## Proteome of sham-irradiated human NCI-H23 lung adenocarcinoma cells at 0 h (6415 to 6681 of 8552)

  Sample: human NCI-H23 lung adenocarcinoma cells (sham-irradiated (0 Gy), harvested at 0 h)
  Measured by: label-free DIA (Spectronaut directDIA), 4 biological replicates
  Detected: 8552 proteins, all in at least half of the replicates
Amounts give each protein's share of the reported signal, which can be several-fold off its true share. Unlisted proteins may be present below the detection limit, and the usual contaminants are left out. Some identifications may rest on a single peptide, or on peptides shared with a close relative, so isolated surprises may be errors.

| symbol | description | amount (ppm) | detected in |
| --- | --- | --- | --- |
| ITGB4 | Integrin beta-4 | 5.1 | 4/4 |
| UNC13B | Protein unc-13 homolog B | 5.1 | 4/4 |
| KAT14 | Cysteine-rich protein 2-binding protein | 5.1 | 4/4 |
| FAM98C | Protein FAM98C | 5.1 | 4/4 |
| KLC4 | Kinesin light chain 4 | 5 | 4/4 |
| TFE3 | Transcription factor E3 | 5 | 3/4 |
| UQCC4 | Ubiquinol-cytochrome c reductase complex assembly factor 4 | 5 | 3/4 |
| ZXDC | Zinc finger protein ZXDC | 5 | 4/4 |
| USP4 | Ubiquitin carboxyl-terminal hydrolase 4 | 5 | 4/4 |
| PTPRK | Receptor-type tyrosine-protein phosphatase kappa | 5 | 4/4 |
| FBXO30 | F-box only protein 30 | 5 | 4/4 |
| TUBGCP6 | Gamma-tubulin complex component 6 | 5 | 4/4 |
| AHDC1 | Transcription factor Gibbin | 5 | 4/4 |
| SELENOO | Protein adenylyltransferase SelO, mitochondrial | 5 | 4/4 |
| REXO4 | RNA exonuclease 4 | 5 | 4/4 |
| SRCAP | Helicase SRCAP | 5 | 4/4 |
| QSOX1 | Sulfhydryl oxidase 1 | 5 | 4/4 |
| ENPP1 | Ectonucleotide pyrophosphatase/phosphodiesterase family member 1 | 5 | 4/4 |
| ABHD5 | 1-acylglycerol-3-phosphate O-acyltransferase ABHD5 | 5 | 4/4 |
| R3HDM2 | R3H domain-containing protein 2 | 5 | 4/4 |
| GTF2H2 | General transcription factor IIH subunit 2 | 5 | 4/4 |
| GNPTAB | N-acetylglucosamine-1-phosphotransferase subunits alpha/beta | 5 | 4/4 |
| C15orf61 | Uncharacterized protein C15orf61 | 5 | 4/4 |
| PMEPA1 | Protein TMEPAI | 5 | 4/4 |
| MOB2 | MOB kinase activator 2 | 5 | 4/4 |
| PALLD | Palladin | 5 | 4/4 |
| MT1X | Metallothionein-1X | 5 | 3/4 |
| SLC25A23 | Mitochondrial adenyl nucleotide antiporter SLC25A23 | 5 | 4/4 |
| MPV17L | Mpv17-like protein | 5 | 4/4 |
| LRRC8D | Volume-regulated anion channel subunit LRRC8D | 5 | 4/4 |
| ZDHHC3 | Palmitoyltransferase ZDHHC3 | 5 | 4/4 |
| RREB1 | Ras-responsive element-binding protein 1 | 5 | 4/4 |
| ZSCAN18 | Zinc finger and SCAN domain-containing protein 18 | 5 | 4/4 |
| PLEKHA3 | Pleckstrin homology domain-containing family A member 3 | 5 | 4/4 |
| RFK | Riboflavin kinase | 5 | 4/4 |
| SENP2 | Sentrin-specific protease 2 | 5 | 2/4 |
| C2orf76 | UPF0538 protein C2orf76 | 5 | 4/4 |
| PRR12 | Proline-rich protein 12 | 5 | 4/4 |
| LYSMD2 | LysM and putative peptidoglycan-binding domain-containing protein 2 | 5 | 4/4 |
| DOCK9 | Dedicator of cytokinesis protein 9 | 5 | 4/4 |
| CBLB | E3 ubiquitin-protein ligase CBL-B | 5 | 4/4 |
| TMLHE | Trimethyllysine dioxygenase, mitochondrial | 5 | 4/4 |
| CCDC71L | Coiled-coil domain-containing protein 71L | 5 | 4/4 |
| COMTD1 | Catechol O-methyltransferase domain-containing protein 1 | 5 | 4/4 |
| FANCL | FA complementation group L | 5 | 4/4 |
| KLHL7 | Kelch-like protein 7 | 5 | 4/4 |
| RNPC3 | RNA-binding region-containing protein 3 | 4.9 | 4/4 |
| B9D2 | B9 domain-containing protein 2 | 4.9 | 3/4 |
| NHSL1 | NHS-like protein 1 | 4.9 | 4/4 |
| SYNJ2BP | Synaptojanin-2-binding protein | 4.9 | 4/4 |
| CDT1 | DNA replication factor Cdt1 | 4.9 | 4/4 |
| C5orf24 | UPF0461 protein C5orf24 | 4.9 | 4/4 |
| KANSL1 | KAT8 regulatory NSL complex subunit 1 | 4.9 | 4/4 |
| INO80 | Chromatin-remodeling ATPase INO80 | 4.9 | 4/4 |
| SEPHS2 | Selenide, water dikinase 2 | 4.9 | 4/4 |
| ALKBH4 | Alpha-ketoglutarate-dependent dioxygenase alkB homolog 4 | 4.9 | 4/4 |
| SGCB | Beta-sarcoglycan | 4.9 | 4/4 |
| TMEM40 | Transmembrane protein 40 | 4.9 | 4/4 |
| ST3GAL4 | CMP-N-acetylneuraminate-beta-galactosamide-alpha-2,3-sialyltransferase 4 | 4.9 | 4/4 |
| MBP | Myelin basic protein | 4.9 | 4/4 |
| GABARAPL1 | Gamma-aminobutyric acid receptor-associated protein-like 1 | 4.9 | 4/4 |
| COL4A6 | Collagen alpha-6(IV) chain | 4.9 | 4/4 |
| DAAM1 | Disheveled-associated activator of morphogenesis 1 | 4.9 | 4/4 |
| ENTR1 | Endosome-associated-trafficking regulator 1 | 4.9 | 4/4 |
| CHTF18 | Chromosome transmission fidelity protein 18 homolog | 4.9 | 4/4 |
| IRS1 | Insulin receptor substrate 1 | 4.9 | 4/4 |
| CAMSAP1 | Calmodulin-regulated spectrin-associated protein 1 | 4.9 | 4/4 |
| ARK2N | Protein ARK2N | 4.9 | 4/4 |
| CTU1 | Cytoplasmic tRNA 2-thiolation protein 1 | 4.9 | 3/4 |
| TBC1D4 | TBC1 domain family member 4 | 4.9 | 4/4 |
| XPC | DNA repair protein complementing XP-C cells | 4.9 | 4/4 |
| TOMM6 | Mitochondrial import receptor subunit TOM6 homolog | 4.9 | 4/4 |
| KAZN | Kazrin | 4.9 | 4/4 |
| ZZZ3 | ZZ-type zinc finger-containing protein 3 | 4.9 | 4/4 |
| TRIM14 | Tripartite motif-containing protein 14 | 4.9 | 4/4 |
| SYP | Synaptophysin | 4.9 | 4/4 |
| SLC9A7 | Sodium/hydrogen exchanger 7 | 4.9 | 4/4 |
| GORAB | RAB6-interacting golgin | 4.9 | 4/4 |
| ZBTB21 | Zinc finger and BTB domain-containing protein 21 | 4.9 | 4/4 |
| MBD1 | Methyl-CpG-binding domain protein 1 | 4.9 | 4/4 |
| AP5S1 | AP-5 complex subunit sigma-1 | 4.9 | 3/4 |
| TANGO6 | Transport and Golgi organization protein 6 homolog | 4.9 | 4/4 |
| TCF3 | Transcription factor E2-alpha | 4.9 | 4/4 |
| MYBL1 | Myb-related protein A | 4.9 | 4/4 |
| DXO | Decapping and exoribonuclease protein | 4.9 | 4/4 |
| C2orf69 | Mitochondrial protein C2orf69 | 4.9 | 4/4 |
| CENPK | Centromere protein K | 4.9 | 4/4 |
| TSR3 | 18S rRNA aminocarboxypropyltransferase | 4.8 | 4/4 |
| MEIS2 | Homeobox protein Meis2 | 4.8 | 4/4 |
| QRICH1 | Transcriptional regulator QRICH1 | 4.8 | 4/4 |
| PLCD3 | 1-phosphatidylinositol 4,5-bisphosphate phosphodiesterase delta-3 | 4.8 | 4/4 |
| ENTPD6 | Ectonucleoside triphosphate diphosphohydrolase 6 | 4.8 | 4/4 |
| NUBP2 | Cytosolic Fe-S cluster assembly factor NUBP2 | 4.8 | 4/4 |
| MOCS2 | Molybdopterin synthase sulfur carrier subunit | 4.8 | 4/4 |
| ITGB2 | Integrin beta-2 | 4.8 | 4/4 |
| PARG | Poly(ADP-ribose) glycohydrolase | 4.8 | 4/4 |
| DTNA | Dystrobrevin alpha | 4.8 | 4/4 |
| SERAC1 | Protein SERAC1 | 4.8 | 3/4 |
| METTL15 | 12S rRNA N(4)-cytidine methyltransferase METTL15 | 4.8 | 4/4 |
| NSMCE4A | Non-structural maintenance of chromosomes element 4 homolog A | 4.8 | 4/4 |
| AREL1 | Apoptosis-resistant E3 ubiquitin protein ligase 1 | 4.8 | 4/4 |
| MAPRE2 | Microtubule-associated protein RP/EB family member 2 | 4.8 | 3/4 |
| SETD1B | Histone-lysine N-methyltransferase SETD1B | 4.8 | 4/4 |
| ANKRD26 | Ankyrin repeat domain-containing protein 26 | 4.8 | 3/4 |
| RALGAPA2 | Ral GTPase-activating protein subunit alpha-2 | 4.8 | 4/4 |
| RAB11FIP4 | Rab11 family-interacting protein 4 | 4.8 | 3/4 |
| S100A8 | Protein S100-A8 | 4.8 | 2/4 |
| ARMCX1 | Armadillo repeat-containing X-linked protein 1 | 4.8 | 4/4 |
| OSBPL3 | Oxysterol-binding protein-related protein 3 | 4.8 | 4/4 |
| CTSF | Cathepsin F | 4.8 | 4/4 |
| ADGRB1 | Adhesion G protein-coupled receptor B1 | 4.8 | 4/4 |
| LMCD1 | LIM and cysteine-rich domains protein 1 | 4.8 | 4/4 |
| CDC25C | M-phase inducer phosphatase 3 | 4.8 | 4/4 |
| SLC25A26 | Mitochondrial S-adenosylmethionine carrier protein | 4.8 | 4/4 |
| POLR3E | DNA-directed RNA polymerase III subunit RPC5 | 4.8 | 4/4 |
| CASP7 | Caspase-7 | 4.8 | 4/4 |
| GALNT10 | Polypeptide N-acetylgalactosaminyltransferase 10 | 4.8 | 4/4 |
| FAM76A | Protein FAM76A | 4.8 | 4/4 |
| NSD3 | Histone-lysine N-methyltransferase NSD3 | 4.8 | 4/4 |
| MED13L | Mediator of RNA polymerase II transcription subunit 13-like | 4.7 | 4/4 |
| ITPK1 | Inositol-tetrakisphosphate 1-kinase | 4.7 | 3/4 |
| PDCD2 | Programmed cell death protein 2 | 4.7 | 4/4 |
| FBXO42 | F-box only protein 42 | 4.7 | 3/4 |
| GAS2L3 | GAS2-like protein 3 | 4.7 | 4/4 |
| PKP2 | Plakophilin-2 | 4.7 | 4/4 |
| CSNK1G2 | Casein kinase I isoform gamma-2 | 4.7 | 4/4 |
| PCBP4 | Poly(rC)-binding protein 4 | 4.7 | 4/4 |
| BMPR2 | Bone morphogenetic protein receptor type-2 | 4.7 | 4/4 |
| MIGA2 | Mitoguardin 2 | 4.7 | 3/4 |
| OXLD1 | Oxidoreductase-like domain-containing protein 1 | 4.7 | 4/4 |
| UBXN8 | UBX domain-containing protein 8 | 4.7 | 4/4 |
| SYNJ2 | Synaptojanin-2 | 4.7 | 4/4 |
| SPIRE1 | Protein spire homolog 1 | 4.7 | 4/4 |
| BLMH | Bleomycin hydrolase | 4.7 | 4/4 |
| CADM4 | Cell adhesion molecule 4 | 4.7 | 4/4 |
| GPALPP1 | GPALPP motifs-containing protein 1 | 4.7 | 4/4 |
| GTF2H5 | General transcription factor IIH subunit 5 | 4.7 | 4/4 |
| AP5Z1 | AP-5 complex subunit zeta-1 | 4.7 | 4/4 |
| ZDHHC21 | Palmitoyltransferase ZDHHC21 | 4.7 | 4/4 |
| ZNF800 | Zinc finger protein 800 | 4.7 | 4/4 |
| LHPP | Phospholysine phosphohistidine inorganic pyrophosphate phosphatase | 4.7 | 4/4 |
| SDSL | Serine dehydratase-like | 4.7 | 4/4 |
| WDR73 | Integrator complex assembly factor WDR73 | 4.7 | 4/4 |
| APIP | Methylthioribulose-1-phosphate dehydratase | 4.7 | 4/4 |
| ATG4A | Cysteine protease ATG4A | 4.7 | 3/4 |
| ZNF574 | Zinc finger protein 574 | 4.7 | 4/4 |
| TMEM53 | Transmembrane protein 53 | 4.7 | 4/4 |
| F2RL1 | Proteinase-activated receptor 2 | 4.7 | 4/4 |
| TRIM16 | Tripartite motif-containing protein 16 | 4.7 | 4/4 |
| MYCBP2 | E3 ubiquitin-protein ligase MYCBP2 | 4.7 | 4/4 |
| CHSY1 | Chondroitin sulfate synthase 1 | 4.7 | 4/4 |
| DHRS13 | Dehydrogenase/reductase SDR family member 13 | 4.7 | 4/4 |
| TTC19 | Tetratricopeptide repeat protein 19, mitochondrial | 4.7 | 4/4 |
| AFAP1 | Actin filament-associated protein 1 | 4.7 | 4/4 |
| CHST10 | Carbohydrate sulfotransferase 10 | 4.7 | 4/4 |
| PIP5K1C | Phosphatidylinositol 4-phosphate 5-kinase type-1 gamma | 4.6 | 4/4 |
| SMC6 | Structural maintenance of chromosomes protein 6 | 4.6 | 4/4 |
| NEFL | Neurofilament light polypeptide | 4.6 | 4/4 |
| RALBP1 | RalA-binding protein 1 | 4.6 | 4/4 |
| MAPKAP1 | Target of rapamycin complex 2 subunit MAPKAP1 | 4.6 | 4/4 |
| CXCL1 | Growth-regulated alpha protein | 4.6 | 4/4 |
| PPP3CB | Serine/threonine-protein phosphatase 2B catalytic subunit beta isoform | 4.6 | 3/4 |
| LRRC8E | Volume-regulated anion channel subunit LRRC8E | 4.6 | 4/4 |
| IFT122 | Intraflagellar transport 122 | 4.6 | 4/4 |
| IMUP | Immortalization up-regulated protein | 4.6 | 4/4 |
| GZF1 | GDNF-inducible zinc finger protein 1 | 4.6 | 4/4 |
| RHOD | Rho-related GTP-binding protein RhoD | 4.6 | 4/4 |
| R3HDM1 | R3H domain-containing protein 1 | 4.6 | 4/4 |
| TRIML2 | Probable E3 ubiquitin-protein ligase TRIML2 | 4.6 | 4/4 |
| CHMP4A | Charged multivesicular body protein 4a | 4.6 | 4/4 |
| AGO3 | Protein argonaute-3 | 4.6 | 4/4 |
| FCGRT | IgG receptor FcRn large subunit p51 | 4.6 | 4/4 |
| SLC39A11 | Solute carrier family 39 member 11 | 4.6 | 4/4 |
| TMEM248 | Transmembrane protein 248 | 4.6 | 4/4 |
| CMC1 | COX assembly mitochondrial protein homolog | 4.6 | 4/4 |
| PIK3R1 | Phosphatidylinositol 3-kinase regulatory subunit alpha | 4.6 | 4/4 |
| MASTL | Serine/threonine-protein kinase greatwall | 4.6 | 4/4 |
| REEP3 | Receptor expression-enhancing protein 3 | 4.6 | 4/4 |
| ARB2A | Cotranscriptional regulator ARB2A | 4.6 | 4/4 |
| C3orf38 | Uncharacterized protein C3orf38 | 4.6 | 4/4 |
| ZNF16 | Zinc finger protein 16 | 4.5 | 4/4 |
| RGPD8 | RANBP2-like and GRIP domain-containing protein 8 | 4.5 | 4/4 |
| AGPAT3 | 1-acyl-sn-glycerol-3-phosphate acyltransferase gamma | 4.5 | 4/4 |
| ARMC5 | Armadillo repeat-containing protein 5 | 4.5 | 4/4 |
| EME1 | Structure-specific endonuclease subunit EME1 | 4.5 | 4/4 |
| DNAH12 | Dynein axonemal heavy chain 12 | 4.5 | 3/4 |
| PTGS2 | Prostaglandin G/H synthase 2 | 4.5 | 4/4 |
| BTBD2 | BTB/POZ domain-containing protein 2 | 4.5 | 3/4 |
| NKTR | NK-tumor recognition protein | 4.5 | 4/4 |
| MORC4 | MORC family CW-type zinc finger protein 4 | 4.5 | 4/4 |
| HAVCR1 | Hepatitis A virus cellular receptor 1 | 4.5 | 3/4 |
| CDK5RAP2 | CDK5 regulatory subunit-associated protein 2 | 4.5 | 4/4 |
| CHDH | Choline dehydrogenase, mitochondrial | 4.5 | 4/4 |
| SIX4 | Homeobox protein SIX4 | 4.5 | 4/4 |
| DPH3 | Diphthamide biosynthesis protein 3 | 4.5 | 2/4 |
| MFSD8 | Major facilitator superfamily domain-containing protein 8 | 4.5 | 4/4 |
| HELB | DNA helicase B | 4.5 | 4/4 |
| LAMC3 | Laminin subunit gamma-3 | 4.5 | 4/4 |
| GLIPR1 | Glioma pathogenesis-related protein 1 | 4.5 | 2/4 |
| LRRC7 | Leucine-rich repeat-containing protein 7 | 4.5 | 3/4 |
| FZR1 | Fizzy-related protein homolog | 4.5 | 4/4 |
| VPS13D | Intermembrane lipid transfer protein VPS13D | 4.5 | 4/4 |
| TTYH3 | Protein tweety homolog 3 | 4.5 | 4/4 |
| WRAP53 | Telomerase Cajal body protein 1 | 4.5 | 4/4 |
| EVA1B | Protein eva-1 homolog B | 4.5 | 4/4 |
| SLC7A6OS | Probable RNA polymerase II nuclear localization protein SLC7A6OS | 4.5 | 4/4 |
| RABGAP1 | Rab GTPase-activating protein 1 | 4.5 | 4/4 |
| APH1B | Gamma-secretase subunit APH-1B | 4.5 | 4/4 |
| ST3GAL2 | CMP-N-acetylneuraminate-beta-galactosamide-alpha-2,3-sialyltransferase 2 | 4.5 | 3/4 |
| ESCO2 | N-acetyltransferase ESCO2 | 4.5 | 4/4 |
| MCOLN1 | Mucolipin-1 | 4.5 | 4/4 |
| TTF1 | Transcription termination factor 1 | 4.5 | 4/4 |
| KLHL5 | Kelch-like protein 5 | 4.5 | 4/4 |
| ELP6 | Elongator complex protein 6 | 4.5 | 4/4 |
| FBXO11 | F-box only protein 11 | 4.5 | 4/4 |
| UBTD2 | Ubiquitin domain-containing protein 2 | 4.5 | 4/4 |
| POC1A | POC1 centriolar protein homolog A | 4.5 | 4/4 |
| ATP8B2 | Phospholipid-transporting ATPase ID | 4.5 | 4/4 |
| DDX19B | ATP-dependent RNA helicase DDX19B | 4.5 | 4/4 |
| TMEM50B | Transmembrane protein 50B | 4.5 | 4/4 |
| SQLE | Squalene monooxygenase | 4.5 | 4/4 |
| PHF21A | PHD finger protein 21A | 4.5 | 4/4 |
| SBNO2 | Protein strawberry notch homolog 2 | 4.4 | 4/4 |
| ZNF280C | Zinc finger protein 280C | 4.4 | 4/4 |
| KIAA0586 | Protein TALPID3 | 4.4 | 3/4 |
| WDCP | WD repeat and coiled-coil-containing protein | 4.4 | 3/4 |
| VAV2 | Guanine nucleotide exchange factor VAV2 | 4.4 | 4/4 |
| SS18 | Protein SSXT | 4.4 | 4/4 |
| TAF1 | Transcription initiation factor TFIID subunit 1 | 4.4 | 4/4 |
| PHAF1 | Phagosome assembly factor 1 | 4.4 | 4/4 |
| TANK | TRAF family member-associated NF-kappa-B activator | 4.4 | 4/4 |
| CRTC1 | CREB-regulated transcription coactivator 1 | 4.4 | 3/4 |
| VEZF1 | Vascular endothelial zinc finger 1 | 4.4 | 4/4 |
| NAXD | ATP-dependent (S)-NAD(P)H-hydrate dehydratase | 4.4 | 4/4 |
| FMOD | Fibromodulin | 4.4 | 4/4 |
| DHX32 | Putative pre-mRNA-splicing factor ATP-dependent RNA helicase DHX32 | 4.4 | 4/4 |
| TSEN15 | tRNA splicing endonuclease subunit 15 | 4.4 | 3/4 |
| COMMD6 | COMM domain-containing protein 6 | 4.4 | 4/4 |
| MYL6B | Myosin light chain 6B | 4.4 | 4/4 |
| KIAA1217 | Sickle tail protein homolog | 4.4 | 4/4 |
| WWTR1 | WW domain-containing transcription regulator protein 1 | 4.4 | 4/4 |
| OR4A15 | Olfactory receptor 4A15 | 4.4 | 3/4 |
| RFX3 | Transcription factor RFX3 | 4.4 | 4/4 |
| USP26 | Ubiquitin carboxyl-terminal hydrolase 26 | 4.4 | 4/4 |
| ROR1 | Inactive tyrosine-protein kinase transmembrane receptor ROR1 | 4.4 | 4/4 |
| CENPI | Centromere protein I | 4.4 | 4/4 |
| RB1 | Retinoblastoma-associated protein | 4.4 | 4/4 |
| TMEM59 | Transmembrane protein 59 | 4.4 | 4/4 |
| ANGPTL4 | Angiopoietin-related protein 4 | 4.4 | 3/4 |
| FICD | Protein adenylyltransferase FICD | 4.4 | 4/4 |
| TUT7 | Terminal uridylyltransferase 7 | 4.4 | 4/4 |
| TNFRSF10B | Tumor necrosis factor receptor superfamily member 10B | 4.4 | 4/4 |
| ZKSCAN8 | Zinc finger protein with KRAB and SCAN domains 8 | 4.4 | 4/4 |
| EXT1 | Exostosin-1 | 4.4 | 4/4 |
| TULP3 | Tubby-related protein 3 | 4.4 | 4/4 |
| FOXRED2 | FAD-dependent oxidoreductase domain-containing protein 2 | 4.4 | 4/4 |
| NABP2 | SOSS complex subunit B1 | 4.4 | 4/4 |
| CALCOCO2 | Calcium-binding and coiled-coil domain-containing protein 2 | 4.4 | 4/4 |
| NRG1 | Pro-neuregulin-1, membrane-bound isoform | 4.4 | 4/4 |
| KMT2D | Histone-lysine N-methyltransferase 2D | 4.3 | 4/4 |
| BIRC6 | Baculoviral IAP repeat containing 6 | 4.3 | 4/4 |
| ALOX5AP | Arachidonate 5-lipoxygenase-activating protein | 4.3 | 4/4 |
| ASL | Argininosuccinate lyase | 4.3 | 3/4 |
| SPINK5 | Serine protease inhibitor Kazal-type 5 | 4.3 | 4/4 |
| MOCS3 | Adenylyltransferase and sulfurtransferase MOCS3 | 4.3 | 4/4 |
| TMEM242 | Transmembrane protein 242 | 4.3 | 4/4 |
| RBM15B | Putative RNA-binding protein 15B | 4.3 | 4/4 |